== GRX3 – Monothiol glutaredoxin-3 in Saccharomyces cerevisiae ==

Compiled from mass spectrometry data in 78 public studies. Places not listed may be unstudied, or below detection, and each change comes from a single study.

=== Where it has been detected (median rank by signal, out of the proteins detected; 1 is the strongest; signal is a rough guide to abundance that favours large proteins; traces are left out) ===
- colonies [rank 800 of 2500 (1 study)]
- cultured cells [rank 960 of 3000 (74 studies, middle half 720 to 1300)]
- meiotic cells [rank 1400 of 2600 (1 study)]

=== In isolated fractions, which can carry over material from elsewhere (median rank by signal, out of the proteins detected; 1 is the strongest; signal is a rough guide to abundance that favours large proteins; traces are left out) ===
- cultured cells, cytosol [rank 550 of 2600 (1 study)]
- cultured cells, nucleus [rank 700 of 3300 (1 study)]

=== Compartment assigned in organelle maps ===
- cytosol [yeast cells]

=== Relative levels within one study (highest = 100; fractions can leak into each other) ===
- fractions of cultured cells: 30 kDa filter retentate 100, 50 kDa filter retentate 72, 100 kDa filter retentate 34
- fractions of cultured cells: cytosol 100, 6,000 g pellet 39, 3,000 g pellet 37, 1,000 g pellet 34, down to 78,000 g pellet 8

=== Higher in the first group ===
- Saccharomyces cerevisiae P1 strain colonies grown 4 days on GMA medium; psr1 psr2 double deletion vs wild type: 1.6x (n=3)
- whole-cell homogenate of Saccharomyces cerevisiae (strain SSY122) cells grown in SCD medium; 8 mM DTT (2 h) vs untreated: 1.6x (n=3)

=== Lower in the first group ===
- Saccharomyces cerevisiae cells; ethanol vs glucose as carbon source, wild type: 1.6x (n=4)